**Mus musculus Pcdh9 Protocadherin 9**

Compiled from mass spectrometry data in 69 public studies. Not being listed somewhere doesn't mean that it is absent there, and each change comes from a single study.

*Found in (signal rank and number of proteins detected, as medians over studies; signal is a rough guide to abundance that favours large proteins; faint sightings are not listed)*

- cerebrospinal fluid — no. 600 of 1900 (4 studies, 530 to 1100)
- thalamus — no. 1500 of 8800 (1 study)
- cerebral cortex — no. 1800 of 6700 (6 studies, 1300 to 3200)
- prefrontal cortex — no. 1700 of 5600 (4 studies, 1500 to 2900)
- olfactory bulb — no. 1900 of 5200 (2 studies, 84 to 3700)
- cultured hippocampal neurons — no. 1800 of 4400 (1 study)
- brain — no. 2100 of 5800 (21 studies, middle half 1900 to 3100)
- hippocampus — no. 2400 of 6600 (13 studies, middle half 1600 to 2900)
- dentate gyrus — no. 2100 of 4700 (1 study)
- cortex — no. 2500 of 5400 (2 studies, 2100 to 2900)
- hippocampal neurons — no. 3000 of 7300 (2 studies, 2800 to 3300)
- cortical neurons — no. 3300 of 6900 (3 studies, 1800 to 4100)
- primary neurons — no. 4000 of 9200 (1 study)
- cerebellum — no. 3400 of 6600 (3 studies, 2800 to 4100)
- striatum — no. 3100 of 5600 (4 studies, 2800 to 4000)
- hypothalamus — no. 3600 of 6200 (4 studies, 2200 to 4200)
- nucleus accumbens — no. 3300 of 5400 (1 study)
- retina — no. 3700 of 5800 (1 study)
- femur — no. 4200 of 6200 (1 study)
- liver — no. 5800 of 11000 (1 study)
- kidney — no. 6000 of 11000 (1 study)

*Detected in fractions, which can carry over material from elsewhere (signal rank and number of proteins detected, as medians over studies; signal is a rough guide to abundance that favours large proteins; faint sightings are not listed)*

- cerebral cortex, synaptoneurosomes — no. 1100 of 8600 (1 study)

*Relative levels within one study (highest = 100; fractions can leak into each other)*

- brain 100, liver 19, kidney 17
- frontal cortex 100, hippocampus 94, striatum 80, tectum 77, down to cerebellum 50

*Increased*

- secreted proteins in concentrated culture supernatant of mouse 9091 pancreatic cancer cells; trametinib plus nintedanib (7 days) vs untreated: 1.5x (n=3)
- cerebrospinal fluid of 3-month-old C57BL/6J mice; pexidartinib (PLX3397) microglia depletion vs untreated control: 1.5x (n=9)

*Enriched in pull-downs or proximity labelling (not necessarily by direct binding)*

- streptavidin pull-downs of biotinylated proteins from mouse cortical neurons; PSD95 turboID vs no turboID: 2.5x (n=2)
- primary hippocampal neurons from wild-type neonatal mice cultured to DIV12, biotinylated by antibody-guided proximity labeling; anti-IgLON5 antibody-induced IgLON5 cluster proximity labeling vs control IgG labeling: 10x (n=4)
- streptavidin pull-downs from somatosensory cortex of Tlx3-Cre mice (layer 5 IT neurons); PSD-targeted TurboID vs no TurboID: quantified only in Tlx3 PSD (n=2)
- streptavidin pull-downs from somatosensory cortex of Sim1-Cre mice (layer 5 PT neurons); PSD-targeted TurboID vs no TurboID: quantified only in Sim1 PSD (n=2)

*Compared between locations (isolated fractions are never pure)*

- Mus musculus; cerebellum vs frontal cortex: 2x lower (n=8)
- Mus musculus; cranial vs spinal motor neurons, both untreated at 0 h: 3x lower (n=2)
- Mus musculus; kidney vs brain: 5.9x lower (n=2)
- Mus musculus; liver vs brain: 5.3x lower (n=2)

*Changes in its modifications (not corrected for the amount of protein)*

- S820 phosphorylation (A0A0A6YY37): cultured hippocampal neurons from mouse embryos (DIV21); high KCl (56 mM, 5 min) vs low KCl (5.6 mM, 5 min): 1.5x lower (n=4)